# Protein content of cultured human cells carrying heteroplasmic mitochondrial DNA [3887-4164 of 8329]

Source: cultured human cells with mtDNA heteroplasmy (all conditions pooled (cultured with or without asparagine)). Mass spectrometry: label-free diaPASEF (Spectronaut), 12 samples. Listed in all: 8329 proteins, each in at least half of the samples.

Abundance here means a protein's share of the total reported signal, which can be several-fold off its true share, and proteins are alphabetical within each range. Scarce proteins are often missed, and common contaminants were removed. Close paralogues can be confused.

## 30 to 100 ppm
• AGO2 – Protein argonaute-2 [Q9UKV8]
• ALG3 – Dol-P-Man:Man(5)GlcNAc(2)-PP-Dol alpha-1,3-mannosyltransferase [Q92685]
• AMPD2 – AMP deaminase 2 [Q01433]
• ASXL1 – Polycomb group protein ASXL1 [Q8IXJ9]
• BNIP2 – BCL2/adenovirus E1B 19 kDa protein-interacting protein 2 [Q12982]
• BPTF – Bromodomain PHD finger transcription factor [A0A2R8Y7Q1]
• BRD2 – Bromodomain-containing protein 2 [P25440]
• C19orf47 – Uncharacterized protein C19orf47 [Q8N9M1]
• CCDC174 – Coiled-coil domain-containing protein 174 [Q6PII3]
• CDCA8 – Borealin [Q53HL2]
• CNOT10 – CCR4-NOT transcription complex subunit 10 [Q9H9A5]
• COG7 – Conserved oligomeric Golgi complex subunit 7 [P83436]
• COLGALT2 – Procollagen galactosyltransferase 2 [Q8IYK4]
• DFFA – DNA fragmentation factor subunit alpha [O00273]
• DGCR8 – Microprocessor complex subunit DGCR8 [Q8WYQ5]
• DOLK – Dolichol kinase [Q9UPQ8]
• FAM210A – Protein FAM210A [Q96ND0]
• FNTA – Protein farnesyltransferase/geranylgeranyltransferase type-1 subunit alpha [P49354]
• FTH1 – Ferritin heavy chain [P02794]
• GNPDA1 – Glucosamine-6-phosphate deaminase 1 [P46926]
• GOLM2 – Protein GOLM2 [Q6P4E1]
• KCNMA1 – Calcium-activated potassium channel subunit alpha-1 [Q12791]
• KIF2C – Kinesin-like protein KIF2C [Q99661]
• LOXL1 – Lysyl oxidase homolog 1 [Q08397]
• LSM1 – U6 snRNA-associated Sm-like protein LSm1 [O15116]
• MAN1A2 – Mannosyl-oligosaccharide 1,2-alpha-mannosidase IB [O60476]
• MAP2K2 – Dual specificity mitogen-activated protein kinase kinase 2 [P36507]
• MAP2K3 – Dual specificity mitogen-activated protein kinase kinase 3 [P46734]
• MMGT1 – ER membrane protein complex subunit 5 [Q8N4V1]
• MMP2 – 72 kDa type IV collagenase [P08253]
• MTMR3 – Phosphatidylinositol-3,5-bisphosphate 3-phosphatase MTMR3 [Q13615]
• MYO9B – Unconventional myosin-IXb [Q13459]
• NAA38 – N-alpha-acetyltransferase 38, NatC auxiliary subunit [Q9BRA0]
• NDUFA10 – NADH dehydrogenase [ubiquinone] 1 alpha subcomplex subunit 10, mitochondrial [O95299]
• NIPA1 – Magnesium transporter NIPA1 [Q7RTP0]
• NKRF – NFKB repressing factor [A0A8I5KX72]
• NSMCE3 – Non-structural maintenance of chromosomes element 3 homolog [Q96MG7]
• NT5C – 5'(3')-deoxyribonucleotidase, cytosolic type [Q8TCD5]
• NUBPL – Iron-sulfur cluster transfer protein NUBPL [Q8TB37]
• ORC2 – Origin recognition complex subunit 2 [Q13416]
• OVCA2 – Esterase OVCA2 [Q8WZ82]
• PCBP4 – Poly(rC)-binding protein 4 [P57723]
• POMGNT2 – Protein O-linked-mannose beta-1,4-N-acetylglucosaminyltransferase 2 [Q8NAT1]
• PPID – Peptidyl-prolyl cis-trans isomerase D [Q08752]
• RABL3 – Rab-like protein 3 [Q5HYI8]
• RETREG2 – Reticulophagy regulator 2 [Q8NC44]
• SARM1 – NAD(+) hydrolase SARM1 [Q6SZW1]
• SDHAF2 – Succinate dehydrogenase assembly factor 2, mitochondrial [Q9NX18]
• SDHAF4 – Succinate dehydrogenase assembly factor 4, mitochondrial [Q5VUM1]
• SERINC1 – Serine incorporator 1 [Q9NRX5]
• SKIC3 – Superkiller complex protein 3 [Q6PGP7]
• SMAD3 – Mothers against decapentaplegic homolog 3 [P84022]
• SNX27 – Sorting nexin-27 [Q96L92]
• STK26 – Serine/threonine-protein kinase 26 [Q9P289]
• SYNM – Synemin [O15061]
• SYT1 – Synaptotagmin-1 [P21579]
• TACO1 – Translational activator of cytochrome c oxidase 1 [Q9BSH4]
• TCEB3 – Elongin-A [A0A024RAC6]
• TFIP11 – Tuftelin-interacting protein 11 [Q9UBB9]
• TMEM41B – Transmembrane protein 41B [Q5BJD5]
• TOR1B – Torsin-1B [O14657]
• TTF2 – Transcription termination factor 2 [Q9UNY4]
• UBP1 – Upstream-binding protein 1 [Q9NZI7]
• UBR7 – Putative E3 ubiquitin-protein ligase UBR7 [Q8N806]
• UHRF2 – E3 ubiquitin-protein ligase UHRF2 [Q96PU4]
• UXT – Protein UXT [Q9UBK9]
• VAMP5 – Vesicle-associated membrane protein 5 [O95183]
• WASHC3 – WASH complex subunit 3 [Q9Y3C0]
• XPO7 – Exportin-7 [Q9UIA9]
• YEATS4 – YEATS domain-containing protein 4 [O95619]
• ZBTB20 – Zinc finger and BTB domain-containing protein 20 [Q9HC78]
• ZFYVE21 – Zinc finger FYVE domain-containing protein 21 [Q9BQ24]
• ZNF830 – Zinc finger protein 830 [Q96NB3]

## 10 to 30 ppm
• ABHD2 – Monoacylglycerol lipase ABHD2 [P08910]
• ABHD4 – (Lyso)-N-acylphosphatidylethanolamine lipase [Q8TB40]
• ACAD8 – Isobutyryl-CoA dehydrogenase, mitochondrial [Q9UKU7]
• ANKRD50 – Ankyrin repeat domain-containing protein 50 [Q9ULJ7]
• ANTKMT – Adenine nucleotide translocase lysine N-methyltransferase [Q9BQD7]
• AP1G2 – AP-1 complex subunit gamma-like 2 [O75843]
• AP3S1 – AP-3 complex subunit sigma-1 [Q92572]
• ARAP3 – Arf-GAP with Rho-GAP domain, ANK repeat and PH domain-containing protein 3 [Q8WWN8]
• ARHGEF10 – Rho guanine nucleotide exchange factor 10 [O15013]
• ARID5B – AT-rich interactive domain-containing protein 5B [Q14865]
• ARL10 – ADP-ribosylation factor-like protein 10 [Q8N8L6]
• ARL2BP – ADP-ribosylation factor-like protein 2-binding protein [Q9Y2Y0]
• ASAP1 – Arf-GAP with SH3 domain, ANK repeat and PH domain-containing protein 1 [Q9ULH1]
• ATF2 – Cyclic AMP-dependent transcription factor ATF-2 [P15336]
• ATF7IP – Activating transcription factor 7-interacting protein 1 [Q6VMQ6]
• ATP5IF1 – ATPase inhibitor, mitochondrial [Q9UII2]
• ATPAF1 – ATP synthase mitochondrial F1 complex assembly factor 1 [Q5TC12]
• ATRN – Attractin [O75882]
• ATXN3 – ubiquitinyl hydrolase 1 [A0A2R8Y3X7]
• AUP1 – Lipid droplet-regulating VLDL assembly factor AUP1 [Q9Y679]
• B3KQD7 – cDNA FLJ90282 fis, clone NT2RP1000551, highly similar to Interferon-related developmental regulator 2
• B4DRD7 – cDNA FLJ54752, highly similar to Poly(rC)-binding protein 2
• B4E3Q9 – Vinculin
• B7Z506 – Integrin beta
• BAZ1A – Bromodomain adjacent to zinc finger domain protein 1A [Q9NRL2]
• BAZ2A – Bromodomain adjacent to zinc finger domain protein 2A [Q9UIF9]
• BET1L – BET1-like protein [Q9NYM9]
• BICD2 – Protein bicaudal D homolog 2 [Q8TD16]
• BOD1L1 – Biorientation of chromosomes in cell division protein 1-like 1 [Q8NFC6]
• C2CD5 – C2 domain-containing protein 5 [Q86YS7]
• C9orf78 – Splicing factor C9orf78 [Q9NZ63]
• CAVIN2 – Caveolae-associated protein 2 [O95810]
• CBX8 – Chromobox protein homolog 8 [Q9HC52]
• CCDC127 – Coiled-coil domain-containing protein 127 [Q96BQ5]
• CCZ1B/CCZ1 – Vacuolar fusion protein CCZ1 homolog B [P86790]
• CDV3 – Protein CDV3 homolog [Q9UKY7]
• CELF1 – CUGBP Elav-like family member 1 [Q92879]
• CELF2 – CUGBP Elav-like family member 2 [A0A0J9YXJ0]
• CHD3 – Chromodomain-helicase-DNA-binding protein 3 [Q12873]
• CHD8 – Chromodomain-helicase-DNA-binding protein 8 [Q9HCK8]
• CLEC3B – Tetranectin [P05452]
• CLNS1A – Methylosome subunit pICln [P54105]
• CMC2 – COX assembly mitochondrial protein 2 homolog [Q9NRP2]
• COG8 – Conserved oligomeric Golgi complex subunit 8 [Q96MW5]
• COMMD1 – COMM domain-containing protein 1 [Q8N668]
• COMMD8 – COMM domain-containing protein 8 [Q9NX08]
• COQ3 – Ubiquinone biosynthesis O-methyltransferase, mitochondrial [Q9NZJ6]
• COX5B – Cytochrome c oxidase subunit 5B, mitochondrial [P10606]
• CSNK1G1 – Casein kinase I isoform gamma-1 [Q9HCP0]
• CTDNEP1 – CTD nuclear envelope phosphatase 1 [O95476]
• CTIF – CBP80/20-dependent translation initiation factor [O43310]
• CTNNAL1 – Alpha-catulin [Q9UBT7]
• CTPS2 – CTP synthase 2 [Q9NRF8]
• CTSF – Cathepsin F [Q9UBX1]
• CUL5 – Cullin-5 [Q93034]
• CWC27 – Spliceosome-associated protein CWC27 homolog [Q6UX04]
• CWF19L1 – CWF19-like protein 1 [Q69YN2]
• DCBLD1 – Discoidin, CUB and LCCL domain-containing protein 1 [Q8N8Z6]
• DCTD – Deoxycytidylate deaminase [P32321]
• DHX40 – Probable ATP-dependent RNA helicase DHX40 [Q8IX18]
• DLGAP4 – Disks large-associated protein 4 [Q9Y2H0]
• DMAC2L – ATP synthase subunit s, mitochondrial [Q99766]
• DNAJB14 – DnaJ homolog subfamily B member 14 [Q8TBM8]
• DOCK5 – Dedicator of cytokinesis protein 5 [Q9H7D0]
• DOCK8 – Dedicator of cytokinesis protein 8 [Q8NF50]
• DOP1B – Protein DOP1B [Q9Y3R5]
• EHMT1 – Histone-lysine N-methyltransferase EHMT1 [Q9H9B1]
• ELP3 – Elongator complex protein 3 [Q9H9T3]
• ERGIC2 – Endoplasmic reticulum-Golgi intermediate compartment protein 2 [Q96RQ1]
• FAAH – Fatty-acid amide hydrolase 1 [O00519]
• FOXP1 – Forkhead box protein P1 [Q9H334]
• FZD1 – Frizzled-1 [Q9UP38]
• GALK1 – Galactokinase [P51570]
• GDE1 – Glycerophosphodiester phosphodiesterase 1 [Q9NZC3]
• GGA1 – ADP-ribosylation factor-binding protein GGA1 [Q9UJY5]
• GIT2 – ARF GTPase-activating protein GIT2 [Q14161]
• GLA – Alpha-galactosidase A [P06280]
• GOLGA5 – Golgin subfamily A member 5 [Q8TBA6]
• GOLPH3L – Golgi phosphoprotein 3-like [Q9H4A5]
• GTF2H2C – General transcription factor IIH subunit 2-like protein [Q6P1K8]
• GTPBP10 – GTP-binding protein 10 [A4D1E9]
• GTPBP2 – GTP-binding protein 2 [Q9BX10]
• GTPBP6 – Putative GTP-binding protein 6 [O43824]
• HACD2 – Very-long-chain (3R)-3-hydroxyacyl-CoA dehydratase 2 [Q6Y1H2]
• HDDC2 – 5'-deoxynucleotidase HDDC2 [Q7Z4H3]
• HEL-S-95n – Sorbitol dehydrogenase [V9HW89]
• HLTF – Helicase-like transcription factor [Q14527]
• HMGCS1 – Hydroxymethylglutaryl-CoA synthase, cytoplasmic [Q01581]
• HPS6 – BLOC-2 complex member HPS6 [Q86YV9]
• HYCC1 – Hyccin [Q9BYI3]
• IFRD1 – Interferon-related developmental regulator 1 [O00458]
• INTS12 – Integrator complex subunit 12 [Q96CB8]
• INTS4 – Integrator complex subunit 4 [Q96HW7]
• INTS5 – Integrator complex subunit 5 [Q6P9B9]
• ISOC1 – Isochorismatase domain-containing protein 1 [Q96CN7]
• ITPR2 – Inositol 1,4,5-trisphosphate-gated calcium channel ITPR2 [Q14571]
• JADE1 – Protein Jade-1 [Q6IE81]
• KIF22 – Kinesin-like protein KIF22 [Q14807]
• KIFC1 – Kinesin-like protein KIFC1 [Q9BW19]
• KLC2 – Kinesin light chain 2 [Q9H0B6]
• LIMD1 – LIM domain-containing protein 1 [Q9UGP4]
• LIPA – Lysosomal acid lipase/cholesteryl ester hydrolase [P38571]
• MACO1 – Macoilin [Q8N5G2]
• MAP2K4 – Dual specificity mitogen-activated protein kinase kinase 4 [P45985]
• MAP7D3 – MAP7 domain-containing protein 3 [Q8IWC1]
• MED14 – Mediator of RNA polymerase II transcription subunit 14 [O60244]
• MEGF6 – Multiple EGF like domains 6 [A0A8V8TL19]
• MEN1 – Menin [O00255]
• METTL26 – Methyltransferase-like 26 [Q96S19]
• MGRN1 – E3 ubiquitin-protein ligase MGRN1 [O60291]
• MIGA1 – Mitoguardin 1 [Q8NAN2]
• MIX23 – Protein MIX23 [Q4VC31]
• MLLT1 – Protein ENL [Q03111]
• MRFAP1 – MORF4 family-associated protein 1 [Q9Y605]
• MRPL27 – Large ribosomal subunit protein bL27m [Q9P0M9]
• MRPL34 – 39S ribosomal protein L34, mitochondrial [M0R226]
• MRPL48 – Large ribosomal subunit protein mL48 [Q96GC5]
• MRPL57 – Large ribosomal subunit protein mL63 [Q9BQC6]
• MRPS14 – Small ribosomal subunit protein uS14m [O60783]
• NAA40 – N-alpha-acetyltransferase 40 [Q86UY6]
• NDST1 – Bifunctional heparan sulfate N-deacetylase/N-sulfotransferase 1 [P52848]
• NNMT – Nicotinamide N-methyltransferase [P40261]
• NT5C3A – Cytosolic 5'-nucleotidase 3A [Q9H0P0]
• OPTN – Optineurin [Q96CV9]
• PAM – Peptidyl-glycine alpha-amidating monooxygenase [P19021]
• PARP4 – Protein mono-ADP-ribosyltransferase PARP4 [Q9UKK3]
• PCYT2 – Ethanolamine-phosphate cytidylyltransferase [Q99447]
• PDK2 – [Pyruvate dehydrogenase (acetyl-transferring)] kinase isozyme 2, mitochondrial [Q15119]
• PEAK1 – Inactive tyrosine-protein kinase PEAK1 [Q9H792]
• PEX3 – Peroxisomal biogenesis factor 3 [P56589]
• PGS1 – CDP-diacylglycerol--glycerol-3-phosphate 3-phosphatidyltransferase, mitochondrial [Q32NB8]
• PLEKHO2 – Pleckstrin homology domain-containing family O member 2 [Q8TD55]
• PLPP4 – Phospholipid phosphatase 4 [Q5VZY2]
• PLS1 – Plastin-1 [Q14651]
• PLXNA1 – Plexin-A1 [Q9UIW2]
• PLXNA2 – Plexin-A2 [O75051]
• PMF1 – Polyamine-modulated factor 1 [Q6P1K2]
• POLD3 – DNA polymerase delta subunit 3 [Q15054]
• POMK – Protein O-mannose kinase [Q9H5K3]
• PPHLN1 – Periphilin-1 [Q8NEY8]
• PPIL2 – Peptidylprolyl isomerase like 2 [A0A7P0Z4K4]
• PPP2R5E – Serine/threonine-protein phosphatase 2A 56 kDa regulatory subunit epsilon isoform [Q16537]
• PPP3R1 – Protein phosphatase 3 regulatory subunit B, alpha [F6U1T9]
• PPP4R2 – Serine/threonine-protein phosphatase 4 regulatory subunit 2 [Q9NY27]
• PTRH1 – Peptidyl-tRNA hydrolase [Q86Y79]
• PUM2 – Pumilio homolog 2 [Q8TB72]
• RBM33 – RNA-binding protein 33 [Q96EV2]
• RBM45 – RNA-binding protein 45 [Q8IUH3]
• RBMS1 – RNA binding motif single stranded interacting protein 1 isoform 2 [A0A0S2Z4B3]
• RCOR3 – REST corepressor 3 [Q9P2K3]
• RDH14 – Retinol dehydrogenase 14 [Q9HBH5]
• RIOX2 – Ribosomal oxygenase 2 [Q8IUF8]
• RMC1 – Regulator of MON1-CCZ1 complex [Q96DM3]
• RNASEH2A – Ribonuclease H2 subunit A [O75792]
• RRM1 – Ribonucleoside-diphosphate reductase large subunit [P23921]
• RSPRY1 – RING finger and SPRY domain-containing protein 1 [Q96DX4]
• SAR1B – Small COPII coat GTPase SAR1B [Q9Y6B6]
• SBNO1 – Protein strawberry notch homolog 1 [A3KN83]
• SDE2 – Splicing regulator SDE2 [Q6IQ49]
• SF3A2 – Splicing factor 3A subunit 2 [Q15428]
• SHMT1 – Serine hydroxymethyltransferase, cytosolic [P34896]
• SHOC2 – Leucine-rich repeat protein SHOC-2 [Q9UQ13]
• SLC25A22 – Mitochondrial glutamate carrier 1 [Q9H936]
• SLC2A3 – Solute carrier family 2, facilitated glucose transporter member 3 [P11169]
• SLC5A6 – Sodium-dependent multivitamin transporter [Q9Y289]
• SMC6 – Structural maintenance of chromosomes protein 6 [Q96SB8]
• SMG1 – Serine/threonine-protein kinase SMG1 [Q96Q15]
• SPATS2 – Spermatogenesis-associated serine-rich protein 2 [Q86XZ4]
• STX3 – Syntaxin-3 [Q13277]
• SUGP1 – SURP and G-patch domain-containing protein 1 [Q8IWZ8]
• SVIP – Small VCP/p97-interacting protein [Q8NHG7]
• TBC1D9B – TBC1 domain family member 9B [Q66K14]
• TBPL1 – TATA box-binding protein-like 1 [P62380]
• TELO2 – Telomere length regulation protein TEL2 homolog [Q9Y4R8]
• TEX264 – Testis-expressed protein 264 [Q9Y6I9]
• TIMM29 – Mitochondrial import inner membrane translocase subunit Tim29 [Q9BSF4]
• TMED3 – Transmembrane emp24 domain-containing protein 3 [Q9Y3Q3]
• TMEM14C – Transmembrane protein 14C [Q9P0S9]
• TMEM161A – Transmembrane protein 161A [Q9NX61]
• TMEM63A – Mechanosensitive cation channel TMEM63A [O94886]
• TPRG1L – Tumor protein p63-regulated gene 1-like protein [Q5T0D9]
• TPRKB – EKC/KEOPS complex subunit TPRKB [Q9Y3C4]
• TRAPPC2L – Trafficking protein particle complex subunit 2-like protein [Q9UL33]
• TRAPPC3 – Trafficking protein particle complex subunit 3 [O43617]
• TRHDE – Thyrotropin-releasing hormone-degrading ectoenzyme [Q9UKU6]
• TRIM16 – Tripartite motif-containing protein 16 [O95361]
• TRIM5 – Tripartite motif-containing protein 5 [Q9C035]
• TTC17 – Tetratricopeptide repeat domain 17 [A0A994J3X0]
• UBE2J2 – Ubiquitin-conjugating enzyme E2 J2 [Q8N2K1]
• UBL7 – Ubiquitin-like protein 7 [Q96S82]
• UBR1 – E3 ubiquitin-protein ligase UBR1 [Q8IWV7]
• UBTD2 – Ubiquitin domain-containing protein 2 [Q8WUN7]
• UNC13B – Protein unc-13 homolog B [O14795]
• UPF3B – Regulator of nonsense transcripts 3B [Q9BZI7]
• UQCRC1 – Cytochrome b-c1 complex subunit 1, mitochondrial [P31930]
• VAMP3 – Vesicle-associated membrane protein 3 [Q15836]
• VCPIP1 – Deubiquitinating protein VCPIP1 [Q96JH7]
• VPS36 – Vacuolar protein-sorting-associated protein 36 [Q86VN1]
• WBP4 – WW domain-binding protein 4 [O75554]
• WIZ – WIZ zinc finger [A0A669KBH9]
• YIPF3 – Protein YIPF3 [Q9GZM5]
• YTHDC2 – 3'-5' RNA helicase YTHDC2 [Q9H6S0]
• ZFYVE16 – Zinc finger FYVE domain-containing protein [A0A024RAL3]
• ZNF346 – Zinc finger protein 346 [Q9UL40]
• ZNF687 – Zinc finger protein 687 [Q8N1G0]